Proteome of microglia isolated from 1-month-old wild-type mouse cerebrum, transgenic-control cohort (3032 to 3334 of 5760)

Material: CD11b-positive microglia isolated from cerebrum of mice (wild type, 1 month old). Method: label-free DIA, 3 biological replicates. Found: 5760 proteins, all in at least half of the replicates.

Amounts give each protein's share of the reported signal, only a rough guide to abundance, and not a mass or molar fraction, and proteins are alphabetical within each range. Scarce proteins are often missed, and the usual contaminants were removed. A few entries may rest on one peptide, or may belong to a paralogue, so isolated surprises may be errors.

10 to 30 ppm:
* Abcf2 ATP-binding cassette sub-family F member 2
* Abcg2 Broad substrate specificity ATP-binding cassette transporter ABCG2
* Abhd4 (Lyso)-N-acylphosphatidylethanolamine lipase
* Acer3 Alkaline ceramidase 3
* Acot7 Cytosolic acyl coenzyme A thioester hydrolase
* Acsl3 Fatty acid CoA ligase Acsl3
* Adrb2 Beta-2 adrenergic receptor
* Agmo Alkylglycerol monooxygenase
* Ago2 Protein argonaute-2
* Ahcyl2 Putative adenosylhomocysteinase 3
* Akap13 A-kinase anchor protein 13
* Aldh1a1 Aldehyde dehydrogenase 1A1
* Aldh1l1 Cytosolic 10-formyltetrahydrofolate dehydrogenase
* Alg10b Dol-P-Glc:Glc(2)Man(9)GlcNAc(2)-PP-Dol alpha-1,2-glucosyltransferase
* Alg8 Dolichyl pyrophosphate Glc1Man9GlcNAc2 alpha-1,3-glucosyltransferase
* Anxa1 Annexin A1
* Aph1a Gamma-secretase subunit APH-1A
* Aplp2 Amyloid beta precursor like protein 2
* Arfgap1 ADP-ribosylation factor GTPase-activating protein 1
* Arglu1 Arginine and glutamate-rich protein 1
* Arhgap31 Rho GTPase-activating protein 31
* Arih2 E3 ubiquitin-protein ligase ARIH2
* Arl15 ADP-ribosylation factor-like protein 15
* Ash2l Set1/Ash2 histone methyltransferase complex subunit ASH2
* Atg4b Cysteine protease ATG4B
* Atl1 Atlastin-1
* Atp12a Potassium-transporting ATPase alpha chain 2
* Atp2b2 Plasma membrane calcium-transporting ATPase 2
* Atxn3 Ataxin-3
* Bcl7b B-cell CLL/lymphoma 7 protein family member B
* Bcs1l Mitochondrial chaperone BCS1
* Bloc1s2 Biogenesis of lysosome-related organelles complex 1 subunit 2
* Bloc1s4 Biogenesis of lysosome-related organelles complex 1 subunit 4
* Bnip1 Vesicle transport protein SEC20
* C5ar1 C5a anaphylatoxin chemotactic receptor 1
* Camk2b Calcium/calmodulin-dependent protein kinase type II subunit beta
* Cast Calpastatin
* Cavin1 Caveolae-associated protein 1
* Ccdc167 Coiled-coil domain-containing protein 167
* Ccr5 C-C chemokine receptor type 5
* Cdc42bpb Serine/threonine-protein kinase MRCK beta
* Cdc5l Cell division cycle 5-like protein
* Cdyl Chromodomain Y-like protein
* Cebpzos Protein CEBPZOS
* Celf1 CUGBP Elav-like family member 1
* Cfdp1 Craniofacial development protein 1
* Cfh Complement factor H
* Ciao2a Cytosolic iron-sulfur assembly component 2A
* Clcn3 H(+)/Cl(-) exchange transporter 3
* Cldn5 Claudin-5
* Clptm1l Lipid scramblase CLPTM1L
* Cmc1 COX assembly mitochondrial protein homolog
* Cmtr1 Cap-specific mRNA (nucleoside-2'-O-)-methyltransferase 1
* Cnot11 CCR4-NOT transcription complex subunit 11
* Cnot2 CCR4-NOT transcription complex subunit 2
* Cnot3 CCR4-NOT transcription complex subunit 3
* Cntn1 Contactin-1
* Copz2 Coatomer subunit zeta-2
* Cox7c Cytochrome c oxidase subunit 7C, mitochondrial
* Cplx2 Complexin-2
* Cpsf7 Cleavage and polyadenylation specificity factor subunit 7
* Crip1 Cysteine-rich protein 1
* Ctnnbl1 Beta-catenin-like protein 1
* Cyb5d2 Neuferricin
* Dars2 Aspartate--tRNA ligase, mitochondrial
* Dctn6 Dynactin subunit 6
* Ddah1 N(G),N(G)-dimethylarginine dimethylaminohydrolase 1
* Dennd6a Protein DENND6A
* Derl2 Derlin-2
* Dhfr Dihydrofolate reductase
* Dhx29 ATP-dependent RNA helicase DHX29
* Diras1 GTP-binding protein Di-Ras1
* Dnajb4 DnaJ homolog subfamily B member 4
* Dnajc19 Mitochondrial import inner membrane translocase subunit TIM14
* Dnajc6 Auxilin
* Dnase2 Deoxyribonuclease-2-alpha
* Dnttip2 Deoxynucleotidyltransferase terminal-interacting protein 2
* Dok3 Docking protein 3
* Dolpp1 Dolichyldiphosphatase 1
* Dpagt1 UDP-N-acetylglucosamine--dolichyl-phosphate N-acetylglucosaminephosphotransferase
* Dym Dymeclin
* Ear1 Eosinophil cationic protein 1
* Eipr1 EARP and GARP complex-interacting protein 1
* Eml1 Echinoderm microtubule-associated protein-like 1
* Ergic3 Endoplasmic reticulum-Golgi intermediate compartment protein 3
* Evi2a Protein EVI2A
* Exoc6 Exocyst complex component 6
* Exosc1 Exosome complex component CSL4
* Exosc9 Exosome complex component RRP45
* Extl3 Exostosin-like 3
* Ezr Ezrin
* Fabp3 Fatty acid-binding protein, heart
* Faf1 FAS-associated factor 1
* Fam118b Protein FAM118B
* Fcsk L-fucose kinase
* Fgd3 FYVE, RhoGEF and PH domain-containing protein 3
* Frmd4a FERM domain-containing protein 4A
* Gab1 GRB2-associated-binding protein 1
* Gabarap Gamma-aminobutyric acid receptor-associated protein
* Galc Galactocerebrosidase
* Galt Galactose-1-phosphate uridylyltransferase
* Gbp2 Guanylate-binding protein 2
* Gda Guanine deaminase
* Gemin5 Gem-associated protein 5
* Gnb3 Guanine nucleotide-binding protein G(I)/G(S)/G(T) subunit beta-3
* Gng13 Guanine nucleotide-binding protein G(I)/G(S)/G(O) subunit gamma-13
* Gnl1 Guanine nucleotide-binding protein-like 1
* Gnpat Dihydroxyacetone phosphate acyltransferase
* Golga2 Golgin subfamily A member 2
* Golga5 Golgin subfamily A member 5
* Golm1 Golgi membrane protein 1
* Grap GRB2-related adapter protein
* Grm2 Metabotropic glutamate receptor 2
* H3c1 Histone H3.1
* Herc2 E3 ubiquitin-protein ligase HERC2
* Herc4 Probable E3 ubiquitin-protein ligase HERC4
* Hpcal4 Hippocalcin-like protein 4
* Hps4 BLOC-3 complex member HPS4
* Htt Huntingtin
* Igfbp7 Insulin-like growth factor-binding protein 7
* Ik Protein Red
* Ilkap Integrin-linked kinase-associated serine/threonine phosphatase 2C
* Ipo11 Importin-11
* Ipo4 Importin-4
* Iqsec1 IQ motif and SEC7 domain-containing protein 1
* Irf8 Interferon regulatory factor 8
* Itfg1 T-cell immunomodulatory protein
* Josd2 Josephin-2
* Kcmf1 E3 ubiquitin-protein ligase KCMF1
* Kgd4 Alpha-ketoglutarate dehydrogenase component 4
* Khdrbs3 KH domain-containing, RNA-binding, signal transduction-associated protein 3
* Klc2 Kinesin light chain 2
* Kpna1 Importin subunit alpha-5
* Ktn1 Kinectin
* Kyat3 Kynurenine--oxoglutarate transaminase 3
* Lamb2 Laminin subunit beta-2
* Larp4b La-related protein 4B
* Lmna Prelamin-A/C
* Lsm5 U6 snRNA-associated Sm-like protein LSm5
* Lyplal1 Lysophospholipase-like protein 1
* Mafg Transcription factor MafG
* Man1a1 Mannosyl-oligosaccharide 1,2-alpha-mannosidase IA
* Man1a2 Mannosyl-oligosaccharide 1,2-alpha-mannosidase IB
* Matk Megakaryocyte-associated tyrosine-protein kinase
* Mgst3 Glutathione S-transferase 3, mitochondrial
* Mia2 Melanoma inhibitory activity protein 2
* Mpo Myeloperoxidase
* Mprip Myosin phosphatase Rho-interacting protein
* Mthfs 5-formyltetrahydrofolate cyclo-ligase
* Mtnd4l NADH-ubiquinone oxidoreductase chain 4L
* Mtor Serine/threonine-protein kinase mTOR
* Myef2 Myelin expression factor 2
* Myh11 Myosin-11
* Myo1g Unconventional myosin-Ig
* Ncbp1 Nuclear cap-binding protein subunit 1
* Nelfb Negative elongation factor B
* Nemf Ribosome quality control complex subunit NEMF
* Nfam1 NFAT activation molecule 1
* Nfatc2 Nuclear factor of activated T-cells, cytoplasmic 2
* Nfkb2 Nuclear factor NF-kappa-B p100 subunit
* Niban2 Protein Niban 2
* Nptx1 Neuronal pentraxin-1
* Nr3c1 Glucocorticoid receptor
* Nt5c3b 7-methylguanosine phosphate-specific 5'-nucleotidase
* Nup107 Nuclear pore complex protein Nup107
* Nup160 Nuclear pore complex protein Nup160
* Nup214 Nuclear pore complex protein Nup214
* Nup62 Nuclear pore glycoprotein p62
* Nup98 Nuclear pore complex protein Nup98-Nup96
* Ogfr Opioid growth factor receptor
* Ogt UDP-N-acetylglucosamine--peptide N-acetylglucosaminyltransferase 110 kDa subunit
* Osbpl1a Oxysterol-binding protein-related protein 1
* Otud6b Deubiquitinase OTUD6B
* Pank4 4'-phosphopantetheine phosphatase
* Parn Poly(A)-specific ribonuclease PARN
* Parp14 Protein mono-ADP-ribosyltransferase PARP14
* Parvb Beta-parvin
* Pcyt1a Choline-phosphate cytidylyltransferase A
* Pdcd4 Programmed cell death protein 4
* Pdxdc1 Pyridoxal-dependent decarboxylase domain-containing protein 1
* Pfkm ATP-dependent 6-phosphofructokinase, muscle type
* Pigu GPI-anchor transamidase component PIGU
* Pik3cd Phosphatidylinositol 4,5-bisphosphate 3-kinase catalytic subunit delta isoform
* Plekho1 Pleckstrin homology domain-containing family O member 1
* Pls3 Plastin-3
* Poglut1 Protein O-glucosyltransferase 1
* Poldip2 Polymerase delta-interacting protein 2
* Polr1a DNA-directed RNA polymerase I subunit RPA1
* Polr2a DNA-directed RNA polymerase II subunit RPB1
* Polr2g DNA-directed RNA polymerase II subunit RPB7
* Ppfia2 Liprin-alpha-2
* Ppp1r12c Protein phosphatase 1 regulatory subunit 12C
* Pqbp1 Polyglutamine-binding protein 1
* Prpf40b Pre-mRNA-processing factor 40 homolog B
* Prune1 Exopolyphosphatase PRUNE1
* Psmf1 Proteasome inhibitor PI31 subunit
* Psmg1 Proteasome assembly chaperone 1
* Pten Phosphatidylinositol 3,4,5-trisphosphate 3-phosphatase and dual-specificity protein phosphatase PTEN
* Ptges2 Prostaglandin E synthase 2
* Pxk PX domain-containing protein kinase-like protein
* Pyroxd2 Pyridine nucleotide-disulfide oxidoreductase domain-containing protein 2
* Q6PIU9 Uncharacterized protein FLJ45252 homolog
* Rab11a Ras-related protein Rab-11A
* Rab11fip5 Rab11 family-interacting protein 5
* Rabggtb Geranylgeranyl transferase type-2 subunit beta
* Rapgef2 Rap guanine nucleotide exchange factor 2
* Rassf5 Ras association domain-containing protein 5
* Rbm17 Splicing factor 45
* Rbm3 RNA-binding protein 3
* Retreg3 Reticulophagy regulator 3
* Rgs19 Regulator of G-protein signaling 19
* Rhebl1 GTPase RhebL1
* Rhot2 Mitochondrial Rho GTPase 2
* Ripk1 Receptor-interacting serine/threonine-protein kinase 1
* Rnf126 E3 ubiquitin-protein ligase RNF126
* Rnf213 E3 ubiquitin-protein ligase RNF213
* Rpa1 Replication protein A 70 kDa DNA-binding subunit
* Rpa2 Replication protein A 32 kDa subunit
* Rpia Ribose-5-phosphate isomerase
* Sart1 U4/U6.U5 tri-snRNP-associated protein 1
* Scaf8 SR-related and CTD-associated factor 8
* Scly Selenocysteine lyase
* Scyl2 SCY1-like protein 2
* Sdcbp Syntenin-1
* Sec24a Protein transport protein Sec24A
* Sf3a2 Splicing factor 3A subunit 2
* Siae Sialate O-acetylesterase
* Siglec5 Sialic acid-binding Ig-like lectin 5
* Slc16a1 Monocarboxylate transporter 1
* Slc25a51 Mitochondrial nicotinamide adenine dinucleotide transporter SLC25A51
* Slc33a1 Acetyl-coenzyme A transporter 1
* Slk STE20-like serine/threonine-protein kinase
* Smarca5 SWI/SNF-related matrix-associated actin-dependent regulator of chromatin subfamily A member 5
* Smarcb1 SWI/SNF-related matrix-associated actin-dependent regulator of chromatin subfamily B member 1
* Smarce1 SWI/SNF-related matrix-associated actin-dependent regulator of chromatin subfamily E member 1
* Smpd1 Sphingomyelin phosphodiesterase
* Smyd5 Protein-lysine N-trimethyltransferase SMYD5
* Snw1 SNW domain-containing protein 1
* Sp110 Sp110 nuclear body protein
* Sptlc2 Serine palmitoyltransferase 2
* Sqstm1 Sequestosome-1
* Srp19 Signal recognition particle 19 kDa protein
* Srpra Signal recognition particle receptor subunit alpha
* Srrm1 Serine/arginine repetitive matrix protein 1
* Ssu72 RNA polymerase II subunit A C-terminal domain phosphatase SSU72
* Stag1 Cohesin subunit SA-1
* Stambp STAM-binding protein
* Stxbp1 Syntaxin-binding protein 1
* Syne1 Nesprin-1
* Tab1 TGF-beta-activated kinase 1 and MAP3K7-binding protein 1
* Tamm41 Phosphatidate cytidylyltransferase, mitochondrial
* Tbc1d10a TBC1 domain family member 10A
* Tcof1 Treacle protein
* Tcp11l1 T-complex protein 11-like protein 1
* Tecpr1 Tectonin beta-propeller repeat-containing protein 1
* Tfe3 Transcription factor E3
* Tgfb1 Transforming growth factor beta-1 proprotein
* Thoc7 THO complex subunit 7 homolog
* Thy1 Thy-1 membrane glycoprotein
* Timm10 Mitochondrial import inner membrane translocase subunit Tim10
* Tjp2 Tight junction protein 2
* Tmcc3 Transmembrane and coiled-coil domain protein 3
* Tmem100 Transmembrane protein 100
* Tmem106b Transmembrane protein 106B
* Tmem109 Voltage-gated monoatomic cation channel TMEM109
* Tmem14c Transmembrane protein 14C
* Tom1l2 TOM1-like protein 2
* Tor2a Torsin-2A
* Tpm1 Tropomyosin alpha-1 chain
* Trank1 TPR and ankyrin repeat-containing protein 1
* Trim47 E3 ubiquitin-protein ligase TRIM47
* Trim65 E3 ubiquitin-protein ligase TRIM65
* Trip12 E3 ubiquitin-protein ligase TRIP12
* Trmt2a tRNA (uracil-5-)-methyltransferase homolog A
* Trmt5 tRNA (guanine(37)-N(1))-methyltransferase
* Tspan2 Tetraspanin-2
* Tspan31 Tetraspanin-31
* Ttc1 Tetratricopeptide repeat protein 1
* Ttyh1 Protein tweety homolog 1
* Tuba3a Tubulin alpha-3 chain
* Tubb3 Tubulin beta-3 chain
* Tut7 Terminal uridylyltransferase 7
* U2surp U2 snRNP-associated SURP motif-containing protein
* Uap1 UDP-N-acetylhexosamine pyrophosphorylase
* Ubash3b Ubiquitin-associated and SH3 domain-containing protein B
* Ube2g1 Ubiquitin-conjugating enzyme E2 G1
* Ube2q1 Ubiquitin-conjugating enzyme E2 Q1
* Ube2r2 Ubiquitin-conjugating enzyme E2 R2
* Ubl4a Ubiquitin-like protein 4A
* Ubxn4 UBX domain-containing protein 4
* Usp10 Ubiquitin carboxyl-terminal hydrolase 10
* Vps37a Vacuolar protein sorting-associated protein 37A
* Vps50 Syndetin
* Vwa8 von Willebrand factor A domain-containing protein 8
* Vwf von Willebrand factor
* Wdr13 WD repeat-containing protein 13
* Wdr26 WD repeat-containing protein 26
* Wdr48 WD repeat-containing protein 48
* Wdr82 WD repeat-containing protein 82
* Wipi2 WD repeat domain phosphoinositide-interacting protein 2
* Wls Protein wntless homolog
* Xpnpep3 Xaa-Pro aminopeptidase 3
* Xrn1 5'-3' exoribonuclease 1